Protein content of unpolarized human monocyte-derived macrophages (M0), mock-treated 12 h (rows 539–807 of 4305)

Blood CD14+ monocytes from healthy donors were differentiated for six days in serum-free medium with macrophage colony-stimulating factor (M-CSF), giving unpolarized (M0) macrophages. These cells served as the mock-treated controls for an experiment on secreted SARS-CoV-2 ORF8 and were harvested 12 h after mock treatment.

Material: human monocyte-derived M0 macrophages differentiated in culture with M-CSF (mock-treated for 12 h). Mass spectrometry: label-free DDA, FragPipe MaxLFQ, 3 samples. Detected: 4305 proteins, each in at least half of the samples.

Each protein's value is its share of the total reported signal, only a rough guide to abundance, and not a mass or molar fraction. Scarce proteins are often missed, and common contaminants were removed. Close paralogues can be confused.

539. Lamin-B1 (LMNB1) — 0.029%
540. ATP synthase F(0) complex subunit f, mitochondrial (ATP5MF) — 0.029%
541. Proteolipid protein 2 (PLP2) — 0.029%
542. Beta-actin-like protein 2 (ACTBL2) — 0.029%
543. Parkinson disease protein 7 (PARK7) — 0.029%
544. Kinesin-1 heavy chain (KIF5B) — 0.029%
545. Small ribosomal subunit protein eS17 (RPS17) — 0.029%
546. Cold shock domain-containing protein E1 (CSDE1) — 0.029%
547. Ras-related protein Rab-2A (RAB2A) — 0.029%
548. Small COPII coat GTPase SAR1A (SAR1A) — 0.029%
549. Large ribosomal subunit protein eL33 (RPL35A) — 0.029%
550. DNA repair nuclease/redox regulator APEX1 (APEX1) — 0.029%
551. Ras-related protein Rab-14 (RAB14) — 0.029%
552. Interleukin enhancer-binding factor 3 (ILF3) — 0.029%
553. Large ribosomal subunit protein uL15 (RPL27A) — 0.028%
554. Chitotriosidase-1 (CHIT1) — 0.028%
555. Small ribosomal subunit protein uS12 (RPS23) — 0.028%
556. X-ray repair cross-complementing protein 6 (XRCC6) — 0.028%
557. AP-1 complex subunit beta-1 (AP1B1) — 0.028%
558. Cytoplasmic dynein 1 heavy chain 1 (DYNC1H1) — 0.028%
559. V-type proton ATPase 16 kDa proteolipid subunit c (ATP6V0C) — 0.028%
560. Sodium/potassium-transporting ATPase subunit alpha-1 (ATP1A1) — 0.028%
561. Myeloid cell nuclear differentiation antigen (MNDA) — 0.028%
562. Tricarboxylate transport protein, mitochondrial (SLC25A1) — 0.028%
563. Acyl-CoA-binding protein (DBI) — 0.028%
564. High mobility group protein B2 (HMGB2) — 0.028%
565. Hepatoma-derived growth factor (HDGF) — 0.028%
566. DnaJ homolog subfamily B member 11 (DNAJB11) — 0.028%
567. Large ribosomal subunit protein uL23 (RPL23A) — 0.028%
568. Alpha-synuclein (SNCA) — 0.028%
569. tRNA N6-adenosine threonylcarbamoyltransferase (OSGEP) — 0.027%
570. Small VCP/p97-interacting protein (SVIP) — 0.027%, found in 2 of 3
571. Secretory carrier-associated membrane protein 2 (SCAMP2) — 0.027%
572. Ribonuclease T2 (RNASET2) — 0.027%
573. N-acetylneuraminate lyase (NPL) — 0.027%
574. Endoplasmic reticulum aminopeptidase 1 (ERAP1) — 0.027%
575. Ras-related protein Rab-4A (RAB4A) — 0.027%
576. Nucleosome assembly protein 1-like 1 (NAP1L1) — 0.027%
577. Serine/arginine-rich splicing factor 2 (SRSF2) — 0.027%
578. Small nuclear ribonucleoprotein Sm D1 (SNRPD1) — 0.027%
579. Tyrosine-protein kinase Fgr (FGR) — 0.027%
580. Myeloperoxidase (MPO) — 0.027%
581. Urokinase plasminogen activator surface receptor (PLAUR) — 0.027%
582. Oligosaccharyltransferase complex subunit OSTC (OSTC) — 0.027%
583. Large ribosomal subunit protein eL24 (RPL24) — 0.027%
584. Asparagine--tRNA ligase, cytoplasmic (NARS1) — 0.027%
585. Serine/arginine-rich splicing factor 1 (SRSF1) — 0.027%
586. Beta-galactosidase (GLB1) — 0.027%
587. Alcohol dehydrogenase class-3 (ADH5) — 0.027%
588. T-complex protein 1 subunit eta (CCT7) — 0.027%
589. Ubiquitin-like modifier-activating enzyme 1 (UBA1) — 0.027%
590. Amino acid transporter heavy chain SLC3A2 (SLC3A2) — 0.027%
591. Transmembrane and coiled-coil domain-containing protein 3 (TMCO3) — 0.026%
592. Cytochrome c oxidase subunit 6C (COX6C) — 0.026%
593. Guanine nucleotide-binding protein subunit beta-4 (GNB4) — 0.026%
594. Enoyl-CoA delta isomerase 1, mitochondrial (ECI1) — 0.026%
595. ADP-dependent glucokinase (ADPGK) — 0.026%
596. Calpain small subunit 1 (CAPNS1) — 0.026%
597. Transient receptor potential cation channel subfamily V member 2 (TRPV2) — 0.026%
598. Signal peptidase complex subunit 2 (SPCS2) — 0.026%
599. Glutathione reductase, mitochondrial (GSR) — 0.026%
600. Polyadenylate-binding protein 4 (PABPC4) — 0.026%
601. Stress-induced-phosphoprotein 1 (STIP1) — 0.026%
602. Ras-related protein Rab-32 (RAB32) — 0.026%
603. Large ribosomal subunit protein eL28 (RPL28) — 0.026%
604. Lysophosphatidylserine lipase ABHD12 (ABHD12) — 0.026%
605. Proteasome subunit beta type-1 (PSMB1) — 0.026%
606. NADH-cytochrome b5 reductase 1 (CYB5R1) — 0.026%
607. Apoptosis-inducing factor 1, mitochondrial (AIFM1) — 0.026%
608. Histone-binding protein RBBP4 (RBBP4) — 0.026%
609. RNA-binding protein Raly (RALY) — 0.026%
610. Flotillin-2 (FLOT2) — 0.026%
611. Myeloid-associated differentiation marker (MYADM) — 0.026%
612. E3 ubiquitin/ISG15 ligase TRIM25 (TRIM25) — 0.026%
613. Glia maturation factor gamma (GMFG) — 0.026%
614. Sterol O-acyltransferase 1 (SOAT1) — 0.026%
615. Small acidic protein (SMAP) — 0.026%
616. Fumarate hydratase, mitochondrial (FH) — 0.026%
617. NPC intracellular cholesterol transporter 1 (NPC1) — 0.026%
618. Dipeptidyl peptidase 2 (DPP7) — 0.025%
619. MICOS complex subunit MIC60 (IMMT) — 0.025%
620. Branched-chain-amino-acid aminotransferase, cytosolic (BCAT1) — 0.025%
621. LRP chaperone MESD (MESD) — 0.025%
622. Peroxiredoxin-6 (PRDX6) — 0.025%
623. Serine/threonine-protein phosphatase 2A 65 kDa regulatory subunit A alpha isoform (PPP2R1A) — 0.025%
624. UDP-glucose:glycoprotein glucosyltransferase 1 (UGGT1) — 0.025%
625. N-acetylglucosamine-1-phosphodiester alpha-N-acetylglucosaminidase (NAGPA) — 0.025%
626. Glucosamine-6-phosphate deaminase 1 (GNPDA1) — 0.025%
627. KH domain-containing, RNA-binding, signal transduction-associated protein 1 (KHDRBS1) — 0.025%
628. Proteasome subunit alpha type-3 (PSMA3) — 0.025%
629. Vacuolar protein sorting-associated protein 52 homolog (VPS52) — 0.025%
630. Secretory carrier-associated membrane protein 1 (SCAMP1) — 0.025%
631. ATP synthase F(0) complex subunit k, mitochondrial (ATP5MK) — 0.025%
632. Calpain-1 catalytic subunit (CAPN1) — 0.025%
633. Proteasome subunit alpha type-7 (PSMA7) — 0.025%
634. Proteasome subunit alpha type-4 (PSMA4) — 0.025%
635. Cytoskeleton-associated protein 4 (CKAP4) — 0.024%
636. Intermembrane lipid transfer protein VPS13C (VPS13C) — 0.024%
637. Voltage-gated hydrogen channel 1 (HVCN1) — 0.024%
638. Aldehyde dehydrogenase family 3 member A2 (ALDH3A2) — 0.024%
639. Coronin-1B (CORO1B) — 0.024%
640. Ras-related protein Rab-18 (RAB18) — 0.024%
641. Ras-related protein Rab-6A (RAB6A) — 0.024%
642. Activated RNA polymerase II transcriptional coactivator p15 (SUB1) — 0.024%
643. V-type proton ATPase 116 kDa subunit a 1 (ATP6V0A1) — 0.024%
644. Aspartate aminotransferase, mitochondrial (GOT2) — 0.024%
645. Aldo-keto reductase family 1 member B1 (AKR1B1) — 0.024%
646. Calcium-binding protein 39 (CAB39) — 0.024%
647. Sequestosome-1 (SQSTM1) — 0.024%
648. Transmembrane emp24 domain-containing protein 2 (TMED2) — 0.024%
649. Spectrin beta chain, non-erythrocytic 1 (SPTBN1) — 0.024%
650. Alpha-soluble NSF attachment protein (NAPA) — 0.024%
651. Heparanase (HPSE) — 0.024%
652. Unconventional myosin-If (MYO1F) — 0.024%
653. RNA-binding motif protein, X chromosome (RBMX) — 0.024%
654. Ribosomal protein S6 kinase alpha-1 (RPS6KA1) — 0.024%
655. Acetyl-CoA acetyltransferase, mitochondrial (ACAT1) — 0.024%
656. ATP synthase F(0) complex subunit a (MT-ATP6) — 0.023%
657. Heterogeneous nuclear ribonucleoprotein A0 (HNRNPA0) — 0.023%
658. Large ribosomal subunit protein uL16 (RPL10) — 0.023%
659. Saccharopine dehydrogenase-like oxidoreductase (SCCPDH) — 0.023%
660. Abl interactor 1 (ABI1) — 0.023%
661. Lysosomal membrane ascorbate-dependent ferrireductase CYB561A3 (CYB561A3) — 0.023%
662. Coiled-coil domain-containing protein 43 (CCDC43) — 0.023%
663. Histone H2A type 2-B (H2AC21) — 0.023%
664. Myoferlin (MYOF) — 0.023%
665. Voltage-gated potassium channel subunit beta-2 (KCNAB2) — 0.023%
666. Serine/arginine-rich splicing factor 4 (SRSF4) — 0.023%
667. Protein XRP2 (RP2) — 0.023%
668. Microtubule-associated protein 4 (MAP4) — 0.023%
669. Elongin-C (ELOC) — 0.023%
670. Vesicle-associated membrane protein 3 (VAMP3) — 0.023%
671. Programmed cell death 6-interacting protein (PDCD6IP) — 0.023%
672. ATPase GET3 (GET3) — 0.023%
673. Thromboxane-A synthase (TBXAS1) — 0.023%
674. Retinoblastoma-binding protein 5 (RBBP5) — 0.023%
675. Rho-related GTP-binding protein RhoG (RHOG) — 0.023%
676. Electron transfer flavoprotein subunit beta (ETFB) — 0.023%
677. FK506-binding protein 15 (FKBP15) — 0.023%
678. ATP-dependent 6-phosphofructokinase, liver type (PFKL) — 0.023%
679. Complex I assembly factor ACAD9, mitochondrial (ACAD9) — 0.023%
680. Large ribosomal subunit protein eL34 (RPL34) — 0.022%
681. Serine/threonine-protein phosphatase PP1-alpha catalytic subunit (PPP1CA) — 0.022%
682. Small ribosomal subunit protein eS19 (RPS19) — 0.022%
683. Protein ERGIC-53 (LMAN1) — 0.022%
684. Probable ATP-dependent RNA helicase DDX5 (DDX5) — 0.022%
685. Phosphatidate cytidylyltransferase 2 (CDS2) — 0.022%
686. Cytosol aminopeptidase (LAP3) — 0.022%
687. Transmembrane emp24 domain-containing protein 7 (TMED7) — 0.022%
688. Protein NipSnap homolog 2 (NIPSNAP2) — 0.022%
689. Protein CREG1 (CREG1) — 0.022%
690. NADPH--cytochrome P450 reductase (POR) — 0.022%
691. Sulfotransferase 1A1 (SULT1A1) — 0.022%
692. AP-2 complex subunit alpha-1 (AP2A1) — 0.022%
693. Phosphoenolpyruvate carboxykinase [GTP], mitochondrial (PCK2) — 0.022%
694. Vesicle-fusing ATPase (NSF) — 0.022%
695. Glutathione S-transferase kappa 1 (GSTK1) — 0.022%
696. Large ribosomal subunit protein uL13 (RPL13A) — 0.022%
697. Transmembrane 9 superfamily member 2 (TM9SF2) — 0.022%
698. Single-stranded DNA-binding protein, mitochondrial (SSBP1) — 0.022%
699. Heterogeneous nuclear ribonucleoprotein U-like protein 1 (HNRNPUL1) — 0.022%
700. T-complex protein 1 subunit alpha (TCP1) — 0.022%
701. Monocyte differentiation antigen CD14 (CD14) — 0.022%
702. Cytoplasmic dynein 1 intermediate chain 2 (DYNC1I2) — 0.022%
703. Syntaxin-12 (STX12) — 0.022%
704. Bcl-2-like protein 13 (BCL2L13) — 0.022%
705. V-type proton ATPase subunit H (ATP6V1H) — 0.021%
706. Importin subunit beta-1 (KPNB1) — 0.021%
707. Small ribosomal subunit protein uS7 (RPS5) — 0.021%
708. T-complex protein 1 subunit beta (CCT2) — 0.021%
709. Ras GTPase-activating-like protein IQGAP2 (IQGAP2) — 0.021%
710. V-type proton ATPase subunit S1 (ATP6AP1) — 0.021%
711. Succinate--CoA ligase [ADP/GDP-forming] subunit alpha, mitochondrial (SUCLG1) — 0.021%
712. 26S proteasome regulatory subunit 4 (PSMC1) — 0.021%
713. Ubiquitin carboxyl-terminal hydrolase isozyme L1 (UCHL1) — 0.021%
714. Leukocyte surface antigen CD53 (CD53) — 0.021%
715. Serine/arginine-rich splicing factor 7 (SRSF7) — 0.021%
716. ATP synthase F(0) complex subunit g, mitochondrial (ATP5MG) — 0.021%
717. Ubiquitin-like modifier-activating enzyme ATG7 (ATG7) — 0.021%
718. Allograft inflammatory factor 1 (AIF1) — 0.021%
719. Unconventional myosin-Ig (MYO1G) — 0.021%
720. Leupaxin (LPXN) — 0.021%
721. Monocarboxylate transporter 4 (SLC16A3) — 0.021%
722. NAD-dependent malic enzyme, mitochondrial (ME2) — 0.021%
723. Estradiol 17-beta-dehydrogenase 11 (HSD17B11) — 0.021%
724. Lysosomal phospholipase A and acyltransferase (PLA2G15) — 0.021%
725. 26S proteasome regulatory subunit 6B (PSMC4) — 0.021%
726. Large ribosomal subunit protein eL32 (RPL32) — 0.021%
727. Putative lipid scramblase CLPTM1 (CLPTM1) — 0.021%
728. Mitochondrial-processing peptidase subunit alpha (PMPCA) — 0.021%
729. Proteasome subunit beta type-8 (PSMB8) — 0.021%
730. Vesicular integral-membrane protein VIP36 (LMAN2) — 0.021%
731. Non-POU domain-containing octamer-binding protein (NONO) — 0.021%
732. Ras GTPase-activating protein-binding protein 1 (G3BP1) — 0.021%
733. Heat shock 70 kDa protein 4 (HSPA4) — 0.021%
734. Small ribosomal subunit protein eS10 (RPS10) — 0.02%
735. [F-actin]-monooxygenase MICAL1 (MICAL1) — 0.02%
736. SLAM family member 5 (CD84) — 0.02%
737. Ras-related protein Rab-11B (RAB11B) — 0.02%, found in 2 of 3
738. Protein canopy homolog 3 (CNPY3) — 0.02%
739. Leucine-rich PPR motif-containing protein, mitochondrial (LRPPRC) — 0.02%
740. Small ubiquitin-related modifier 3 (SUMO3) — 0.02%
741. AP-1 complex subunit gamma-1 (AP1G1) — 0.02%
742. Nuclear ubiquitous casein and cyclin-dependent kinase substrate 1 (NUCKS1) — 0.02%
743. ADP-ribosyl cyclase/cyclic ADP-ribose hydrolase 2 (BST1) — 0.02%
744. Mannosyl-oligosaccharide glucosidase (MOGS) — 0.02%
745. Large ribosomal subunit protein eL27 (RPL27) — 0.02%
746. Small ribosomal subunit protein eS24 (RPS24) — 0.02%
747. Inositol 1,4,5-trisphosphate-gated calcium channel ITPR2 (ITPR2) — 0.02%
748. Syntaxin-binding protein 2 (STXBP2) — 0.02%
749. Protein tweety homolog 3 (TTYH3) — 0.02%
750. Dolichyl-diphosphooligosaccharide--protein glycosyltransferase subunit DAD1 (DAD1) — 0.02%
751. Pyruvate dehydrogenase E1 component subunit alpha, somatic form, mitochondrial (PDHA1) — 0.02%
752. Carnitine O-palmitoyltransferase 2, mitochondrial (CPT2) — 0.02%
753. UTP--glucose-1-phosphate uridylyltransferase (UGP2) — 0.02%
754. Elongin-B (ELOB) — 0.02%
755. Microtubule-associated protein RP/EB family member 1 (MAPRE1) — 0.02%
756. EH domain-containing protein 4 (EHD4) — 0.02%
757. Ribosome-binding protein 1 (RRBP1) — 0.02%
758. Drebrin-like protein (DBNL) — 0.02%
759. T-complex protein 1 subunit delta (CCT4) — 0.02%
760. Alpha-1,3-mannosyl-glycoprotein 2-beta-N-acetylglucosaminyltransferase (MGAT1) — 0.02%
761. All-trans-retinol 13,14-reductase (RETSAT) — 0.02%
762. Inorganic pyrophosphatase 2, mitochondrial (PPA2) — 0.02%
763. Regulator of microtubule dynamics protein 3 (RMDN3) — 0.02%
764. T-complex protein 1 subunit zeta (CCT6A) — 0.02%
765. Platelet endothelial cell adhesion molecule (PECAM1) — 0.02%
766. Arginine--tRNA ligase, cytoplasmic (RARS1) — 0.02%
767. TBC1 domain family member 2A (TBC1D2) — 0.02%
768. Cytochrome b5 (CYB5A) — 0.019%
769. P2Y purinoceptor 11 (P2RY11) — 0.019%
770. Vigilin (HDLBP) — 0.019%
771. T-complex protein 1 subunit theta (CCT8) — 0.019%
772. Protein canopy homolog 2 (CNPY2) — 0.019%
773. 2'-5'-oligoadenylate synthase 1 (OAS1) — 0.019%
774. Signal transducer and activator of transcription 1-alpha/beta (STAT1) — 0.019%
775. 4-trimethylaminobutyraldehyde dehydrogenase (ALDH9A1) — 0.019%
776. Vacuolar protein sorting-associated protein 35 (VPS35) — 0.019%
777. Nascent polypeptide-associated complex subunit alpha, muscle-specific form (NACA) — 0.019%
778. Sialin (SLC17A5) — 0.019%
779. Lamina-associated polypeptide 2, isoforms beta/gamma (TMPO) — 0.019%
780. Zinc finger FYVE domain-containing protein 16 (ZFYVE16) — 0.019%
781. Proteasome activator complex subunit 2 (PSME2) — 0.019%
782. Coatomer subunit beta (COPB1) — 0.019%
783. ERO1-like protein alpha (ERO1A) — 0.019%
784. Small nuclear ribonucleoprotein Sm D3 (SNRPD3) — 0.019%
785. Receptor-type tyrosine-protein phosphatase eta (PTPRJ) — 0.019%
786. Radixin (RDX) — 0.019%
787. Multifunctional procollagen lysine hydroxylase and glycosyltransferase LH3 (PLOD3) — 0.019%
788. AP-2 complex subunit mu (AP2M1) — 0.019%
789. BTB/POZ domain-containing protein KCTD12 (KCTD12) — 0.019%
790. Complement component 1 Q subcomponent-binding protein, mitochondrial (C1QBP) — 0.019%
791. Membrane-associated progesterone receptor component 1 (PGRMC1) — 0.019%
792. Cytochrome b-c1 complex subunit Rieske, mitochondrial (UQCRFS1) — 0.019%
793. 26S proteasome non-ATPase regulatory subunit 10 (PSMD10) — 0.019%
794. Caspase-1 (CASP1) — 0.019%
795. Extracellular matrix protein 1 (ECM1) — 0.019%
796. Guanine nucleotide-binding protein G(i) subunit alpha-3 (GNAI3) — 0.019%
797. 26S proteasome non-ATPase regulatory subunit 6 (PSMD6) — 0.019%
798. Leucine-rich repeat flightless-interacting protein 1 (LRRFIP1) — 0.019%
799. Carnitine O-palmitoyltransferase 1, liver isoform (CPT1A) — 0.019%
800. CAP-Gly domain-containing linker protein 2 (CLIP2) — 0.019%
801. cAMP-dependent protein kinase type I-alpha regulatory subunit (PRKAR1A) — 0.019%
802. Coatomer subunit beta' (COPB2) — 0.019%
803. Vitamin K epoxide reductase complex subunit 1 (VKORC1) — 0.019%
804. Scaffold attachment factor B1 (SAFB) — 0.018%
805. Phospholipid hydroperoxide glutathione peroxidase GPX4 (GPX4) — 0.018%
806. ADP-ribosylation factor 4 (ARF4) — 0.018%
807. HLA class I histocompatibility antigen, alpha chain E (HLA-E) — 0.018%